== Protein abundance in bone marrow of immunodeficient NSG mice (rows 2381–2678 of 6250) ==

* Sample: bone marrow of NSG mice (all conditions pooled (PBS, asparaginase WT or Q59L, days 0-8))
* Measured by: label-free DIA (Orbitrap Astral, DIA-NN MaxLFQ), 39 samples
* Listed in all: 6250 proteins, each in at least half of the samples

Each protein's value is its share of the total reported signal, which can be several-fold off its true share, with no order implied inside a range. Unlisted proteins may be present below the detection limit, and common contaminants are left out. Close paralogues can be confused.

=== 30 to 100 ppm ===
Gene name,Protein name
Abcg2,Broad substrate specificity ATP-binding cassette transporter ABCG2
Abhd14b,Putative protein-lysine deacylase ABHD14B
Abr,Active breakpoint cluster region-related protein
Acap1,"Arf-GAP with coiled-coil, ANK repeat and PH domain-containing protein 1"
Acap2,"Arf-GAP with coiled-coil, ANK repeat and PH domain-containing protein 2"
Acat3,Acetyl-Coenzyme A acetyltransferase 3
Acox3,Peroxisomal acyl-coenzyme A oxidase 3
Acsf2,"Medium-chain acyl-CoA ligase ACSF2, mitochondrial"
Adipoq,Adiponectin
Afg2b,ATPase family gene 2 protein homolog B
Agt,Angiotensinogen
Akt1,RAC-alpha serine/threonine-protein kinase
Akt2,RAC-beta serine/threonine-protein kinase
Aldh3a1,"Aldehyde dehydrogenase, dimeric NADP-preferring"
Alox5,Polyunsaturated fatty acid 5-lipoxygenase
Ampd1,AMP deaminase 1
Ankrd13a,Ankyrin repeat domain-containing protein 13A
Anpep,Aminopeptidase N
Ap3d1,AP-3 complex subunit delta-1
Ap3s1,AP-3 complex subunit sigma-1
Apaf1,Apoptotic protease-activating factor 1
Apobr,Apolipoprotein B receptor
Appl1,DCC-interacting protein 13-alpha
Arhgap29,Rho GTPase-activating protein 29
Armc3,Armadillo repeat-containing protein 3
Armc6,Armadillo repeat-containing protein 6
As3mt,Arsenite methyltransferase
Ascc3,Activating signal cointegrator 1 complex subunit 3
Asf1b,Histone chaperone ASF1B
Atp6v1f,V-type proton ATPase subunit F
Bacc1,BPTF-associated chromatin complex component 1
Bcl2l13,Bcl-2-like protein 13
Bgn,Biglycan
Birc6,Dual E2 ubiquitin-conjugating enzyme/E3 ubiquitin-protein ligase BIRC6
Bnip3l,BCL2/adenovirus E1B 19 kDa protein-interacting protein 3-like
Bpifb9a,Vomeromodulin
C9,Complement component C9
Card9,Caspase recruitment domain-containing protein 9
Cbr4,3-oxoacyl-[acyl-carrier-protein] reductase
Ccdc6,Coiled-coil domain-containing protein 6
Cdc23,Cell division cycle protein 23 homolog
Cdc45,Cell division control protein 45 homolog
Cdc73,Parafibromin
Chdh,"Choline dehydrogenase, mitochondrial"
Clasp2,CLIP-associating protein 2
Clpb,Mitochondrial disaggregase
Clta,Clathrin light chain A
Coasy,Bifunctional coenzyme A synthase
Col6a5,Collagen alpha-5(VI) chain
Cops5,COP9 signalosome complex subunit 5
Cox7a1,"Cytochrome c oxidase subunit 7A1, mitochondrial"
Cpn2,Carboxypeptidase N subunit 2
Cpsf2,Cleavage and polyadenylation specificity factor subunit 2
Crispld2,Cysteine-rich secretory protein LCCL domain-containing 2
Cryab,Alpha-crystallin B chain
Cryzl1,Quinone oxidoreductase-like protein 1
Csnk2b,Casein kinase II subunit beta
Cstf1,Cleavage stimulation factor subunit 1
Cxcr2,C-X-C chemokine receptor type 2
Cyb5r4,Cytochrome b5 reductase 4
Cygb,Cytoglobin
Dapk2,Death-associated protein kinase 2
Dctn4,Dynactin subunit 4
Dcun1d5,DCN1-like protein 5
Denr,Density-regulated protein
Dhx29,ATP-dependent RNA helicase DHX29
Dlg1,Disks large homolog 1
Dnajc11,DnaJ homolog subfamily C member 11
Dnph1,5-hydroxymethyl-dUMP N-hydrolase
Dock11,Dedicator of cytokinesis protein 11
Dop1b,Protein DOP1B
Drap1,Dr1-associated corepressor
Dtd1,D-aminoacyl-tRNA deacylase 1
Ecm1,Extracellular matrix protein 1
Efl1,Elongation factor-like GTPase 1
Eif2b2,Translation initiation factor eIF2B subunit beta
Emc7,Endoplasmic reticulum membrane protein complex subunit 7
Emc8,ER membrane protein complex subunit 8
Emd,Emerin
Emilin1,EMILIN-1
Engase,Cytosolic endo-beta-N-acetylglucosaminidase
Enpp4,Bis(5'-adenosyl)-triphosphatase enpp4
Eps15l1,Epidermal growth factor receptor substrate 15-like 1
Erbin,Erbin
Ermp1,Endoplasmic reticulum metallopeptidase 1
Evi2b,Protein EVI2B
Evl,Ena/VASP-like protein
Exoc4,Exocyst complex component 4
Fbxo22,F-box only protein 22
Fcho2,F-BAR domain only protein 2
Fermt2,Fermitin family homolog 2
Fkbp11,Peptidyl-prolyl cis-trans isomerase FKBP11
Fmo1,Flavin-containing monooxygenase 1
Fmo2,Dimethylaniline monooxygenase [N-oxide-forming] 2
Fnta,Protein farnesyltransferase/geranylgeranyltransferase type-1 subunit alpha
Fto,Alpha-ketoglutarate-dependent dioxygenase FTO
Fuca1,Tissue alpha-L-fucosidase
Gabpa,GA-binding protein alpha chain
Galc,Galactocerebrosidase
Gale,UDP-glucose 4-epimerase
Galm,Galactose mutarotase
Galns,N-acetylgalactosamine-6-sulfatase
Gatad2b,Transcriptional repressor p66-beta
Gdpd2,Glycerophosphoinositol inositolphosphodiesterase GDPD2
Gemin5,Gem-associated protein 5
Get4,Golgi to ER traffic protein 4 homolog
Gfm1,"Elongation factor G, mitochondrial"
Ggt5,Glutathione hydrolase 5 proenzyme
Glmp,Glycosylated lysosomal membrane protein
Gm2a,Ganglioside GM2 activator
Gmip,GEM-interacting protein
Gmppa,Mannose-1-phosphate guanylyltransferase regulatory subunit alpha
Gng12,Guanine nucleotide-binding protein G(I)/G(S)/G(O) subunit gamma-12
Gnl3,Guanine nucleotide-binding protein-like 3
Gpcpd1,Glycerophosphocholine phosphodiesterase GPCPD1
Gpkow,G-patch domain and KOW motifs-containing protein
Gpt,Alanine aminotransferase 1
Gripap1,GRIP1-associated protein 1
Gsk3b,Glycogen synthase kinase-3 beta
Gstk1,Glutathione S-transferase kappa 1
Gstt3,Glutathione S-transferase theta-3
Gtpbp4,GTP-binding protein 4
Hat1,Histone acetyltransferase type B catalytic subunit
Hectd4,HECT domain E3 ubiquitin protein ligase 4
Hip1,Huntingtin-interacting protein 1
Hnmt,Histamine N-methyltransferase
Hook3,Protein Hook homolog 3
Hs1bp3,HCLS1-binding protein 3
Hsdl1,Inactive hydroxysteroid dehydrogenase-like protein 1
Hspa13,Heat shock 70 kDa protein 13
Hspb1,Heat shock protein beta-1
Htatip2,Protein HTATIP2
Htatsf1,17S U2 SnRNP complex component HTATSF1
Icam1,Intercellular adhesion molecule 1
Igtp,Immunity-related GTPase family M protein 3
Ikbkb,Inhibitor of nuclear factor kappa-B kinase subunit beta
Il1rap,Interleukin-1 receptor accessory protein
Il36g,Interleukin-36 gamma
Inpp1,Inositol polyphosphate 1-phosphatase
Inpp5b,"Type II inositol 1,4,5-trisphosphate 5-phosphatase"
Ints11,Integrator complex subunit 11
Ints3,Integrator complex subunit 3
Ipo4,Importin-4
Ipo9,Importin-9
Irgm1,Immunity-related GTPase family M protein 1
Isca2,"Iron-sulfur cluster assembly 2 homolog, mitochondrial"
Isyna1,Inositol-3-phosphate synthase 1
Itgal,Integrin alpha-L
Itsn1,Intersectin-1
Itsn2,Intersectin-2
Keap1,Kelch-like ECH-associated protein 1
Kif16b,Kinesin-like protein KIF16B
Ktn1,Kinectin
Lama4,Laminin subunit alpha-4
Lgals3bp,Galectin-3-binding protein
Lgalsl,Galectin-related protein
Lman2l,VIP36-like protein
Lnpep,Leucyl-cystinyl aminopeptidase
Lpcat1,Lysophosphatidylcholine acyltransferase 1
Lrch1,Leucine-rich repeat and calponin homology domain-containing protein 1
Lsm8,U6 snRNA-associated Sm-like protein LSm8
Macrod1,ADP-ribose glycohydrolase MACROD1
Maea,E3 ubiquitin-protein transferase MAEA
Man1a1,"Mannosyl-oligosaccharide 1,2-alpha-mannosidase IA"
Man2c1,Alpha-mannosidase 2C1
Marcksl1,MARCKS-related protein
Mat2b,Methionine adenosyltransferase 2 subunit beta
Mdn1,Midasin
Mgl2,Macrophage galactose N-acetyl-galactosamine specific lectin 2
Mindy1,Ubiquitin carboxyl-terminal hydrolase MINDY-1
Mlkl,Mixed lineage kinase domain-like protein
Mocos,Molybdenum cofactor sulfurase
Mon2,Protein MON2 homolog
Mrpl22,Large ribosomal subunit protein uL22m
Mrps22,Small ribosomal subunit protein mS22
Naxd,ATP-dependent (S)-NAD(P)H-hydrate dehydratase
Ncapd3,Condensin-2 complex subunit D3
Ncaph,Condensin complex subunit 2
Ncs1,Neuronal calcium sensor 1
Ndrg2,Protein NDRG2
Nek9,Serine/threonine-protein kinase Nek9
Nelfb,Negative elongation factor B
Nmt2,Glycylpeptide N-tetradecanoyltransferase 2
Nos3,Nitric oxide synthase 3
Nqo2,Ribosyldihydronicotinamide dehydrogenase [quinone]
Nr3c1,Glucocorticoid receptor
Nucb2,Nucleobindin-2
Nudt16l1,Tudor-interacting repair regulator protein
Numb,Protein numb homolog
Nup107,Nuclear pore complex protein Nup107
Nup43,Nucleoporin Nup43
Palld,Palladin
Palm,Paralemmin-1
Parp2,Poly [ADP-ribose] polymerase 2
Pbrm1,Protein polybromo-1
Pccb,"Propionyl-CoA carboxylase beta chain, mitochondrial"
Pcyt2,Ethanolamine-phosphate cytidylyltransferase
Pdcd6,Programmed cell death protein 6
Pdk1,"[Pyruvate dehydrogenase (acetyl-transferring)] kinase isozyme 1, mitochondrial"
Pggt1b,Geranylgeranyl transferase type-1 subunit beta
Pgrmc1,Membrane-associated progesterone receptor component 1
Pik3cb,"Phosphatidylinositol 4,5-bisphosphate 3-kinase catalytic subunit beta isoform"
Pira12,Paired-Ig-like receptor A12
Plekhf1,Pleckstrin homology domain-containing family F member 1
Plod3,Multifunctional procollagen lysine hydroxylase and glycosyltransferase LH3
Pon2,Serum paraoxonase/arylesterase 2
Ppa2,"Inorganic pyrophosphatase 2, mitochondrial"
Ppp1r12a,Protein phosphatase 1 regulatory subunit 12A
Ppp1r21,Protein phosphatase 1 regulatory subunit 21
Ppp2r5d,Serine/threonine-protein phosphatase 2A 56 kDa regulatory subunit
Ppt2,Lysosomal thioesterase PPT2
Prkar2b,cAMP-dependent protein kinase type II-beta regulatory subunit
Prmt3,Protein arginine N-methyltransferase 3
Prpsap2,Phosphoribosyl pyrophosphate synthase-associated protein 2
Prrc2a,Protein PRRC2A
Pstpip1,Proline-serine-threonine phosphatase-interacting protein 1
Ptprj,Receptor-type tyrosine-protein phosphatase eta
Pus1,Pseudouridylate synthase 1 homolog
Qsox1,Sulfhydryl oxidase 1
Rab3gap2,Rab3 GTPase-activating protein non-catalytic subunit
Rabac1,Prenylated Rab acceptor protein 1
Rabgap1,Rab GTPase-activating protein 1
Rad50,DNA repair protein RAD50
Ranbp3,Ran-binding protein 3
Rap2c,Ras-related protein Rap-2c
Rasgrp2,RAS guanyl-releasing protein 2
Rbm22,Pre-mRNA-splicing factor RBM22
Rbm26,RNA-binding protein 26
Rbp4,Retinol-binding protein 4
Rdh11,Retinol dehydrogenase 11
Rheb,GTP-binding protein Rheb
Rnaseh2a,Ribonuclease H2 subunit A
Rnaseh2b,Ribonuclease H2 subunit B
Rnf123,E3 ubiquitin-protein ligase RNF123
Rpl22l1,Ribosomal protein eL22-like 1
Sbf1,Myotubularin-related protein 5
Sdf2l1,Stromal cell-derived factor 2-like protein 1
Serpina6,Corticosteroid-binding globulin
Sf1,Splicing factor 1
Sh3bp1,SH3 domain-binding protein 1
Sipa1,Signal-induced proliferation-associated protein 1
Sirpa,Tyrosine-protein phosphatase non-receptor type substrate 1
Skic2,Superkiller complex protein 2
Slc16a3,Monocarboxylate transporter 4
Slc25a10,Mitochondrial dicarboxylate carrier
Slc25a22,Mitochondrial glutamate carrier 1
Smarcb1,SWI/SNF-related matrix-associated actin-dependent regulator of chromatin subfamily B member 1
Sntb2,Beta-2-syntrophin
Snx4,Sorting nexin-4
Specc1,Cytospin-B
Spn,Leukosialin
Sptlc1,Serine palmitoyltransferase 1
Srprb,Signal recognition particle receptor subunit beta
Stat6,Signal transducer and transcription activator 6
Stx6,Syntaxin-6
Stxbp5,Syntaxin-binding protein 5
Suclg2,"Succinate--CoA ligase [GDP-forming] subunit beta, mitochondrial"
Supt6h,Transcription elongation factor SPT6
Supv3l1,"ATP-dependent RNA helicase SUPV3L1, mitochondrial"
Sytl1,Synaptotagmin-like protein 1
Tacc1,Transforming acidic coiled-coil-containing protein 1
Taco1,Translational activator of cytochrome c oxidase 1
Tbc1d10b,TBC1 domain family member 10B
Thoc1,THO complex subunit 1
Thumpd3,tRNA (guanine(6)-N(2))-methyltransferase THUMP3
Tln2,Talin-2
Tmco1,Calcium load-activated calcium channel
Tmem109,Voltage-gated monoatomic cation channel TMEM109
Tmod3,Tropomodulin-3
Tnks1bp1,182 kDa tankyrase-1-binding protein
Tnpo3,Transportin-3
Tns3,Tensin-3
Trappc8,Trafficking protein particle complex 8
Trir,Telomerase RNA component interacting RNase
Tspan14,Tetraspanin-14
Ttc38,Tetratricopeptide repeat protein 38
Tubb6,Tubulin beta-6 chain
Txndc12,Thioredoxin domain-containing protein 12
Txnrd2,"Thioredoxin reductase 2, mitochondrial"
Ubap2l,Ubiquitin-associated protein 2-like
Ubash3b,Ubiquitin-associated and SH3 domain-containing protein B
Ube2z,Ubiquitin-conjugating enzyme E2 Z
Ubqln1,Ubiquilin-1
Ubqln2,Ubiquilin-2
Ubxn1,UBX domain-containing protein 1
Ubxn7,UBX domain-containing protein 7
Unc119b,Protein unc-119 homolog B
Usp24,Ubiquitin carboxyl-terminal hydrolase 24
Usp8,Ubiquitin carboxyl-terminal hydrolase 8
Vps33b,Vacuolar protein sorting-associated protein 33B
Vta1,Vacuolar protein sorting-associated protein VTA1 homolog
Vwa8,von Willebrand factor A domain-containing protein 8
Wdhd1,WD repeat and HMG-box DNA-binding protein 1
Wdr5,WD repeat-containing protein 5
Xrn1,5'-3' exoribonuclease 1
Yme1l1,ATP-dependent zinc metalloprotease YME1L1
Zbtb8os,Protein archease
Zfr,Zinc finger RNA-binding protein